# Homo sapiens Laminin subunit beta-4 (LAMB4)

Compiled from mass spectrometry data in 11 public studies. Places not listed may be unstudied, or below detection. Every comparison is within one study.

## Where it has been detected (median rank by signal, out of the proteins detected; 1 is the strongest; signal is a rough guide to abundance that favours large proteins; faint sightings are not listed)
pancreatic stellate cells [no. 400 of 1300 (1 study)]
intestinal organoid monolayers [no. 2000 of 6300 (1 study)]
intestinal organoid monolayers (Homo sapiens with microbial community) [no. 2200 of 6300 (1 study)]
RCC4 cells [no. 2300 of 6300 (1 study)]
epidermis [no. 1700 of 2600 (1 study)]
hTERT RPE-1 cells [no. 2100 of 3800 (1 study)]
NT2-D1 cells [no. 3300 of 5000 (1 study)]
ovarian tumor [no. 6100 of 8900 (1 study)]

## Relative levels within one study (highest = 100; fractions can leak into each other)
CAL-51 cells 100, T47D cells 94, MCF7 cells 91, BT-20 cells 79, down to HCC38 cells 58
pancreatic stellate cells 100

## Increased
passage 0 vs day 17 of differentiation — human induced pluripotent stem cells differentiated into keratinocytes in culture — 2.8x (n=5)

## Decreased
day 17 of differentiation vs day 0 — human induced pluripotent stem cells differentiated into keratinocytes in culture — 2.4x (n=5)
1000 nM PTN vs untreated — human iPSC-derived microglia-like cells — 1.9x (n=4)
Sertoli cell only syndrome vs obstructive azoospermia with normal spermatogenesis — formalin-fixed paraffin-embedded testis biopsies from men with azoospermia — 1.7x (n=9)
Sertoli cell only syndrome vs hypospermatogenesis — formalin-fixed paraffin-embedded testis biopsies from men with azoospermia — 1.9x (n=9)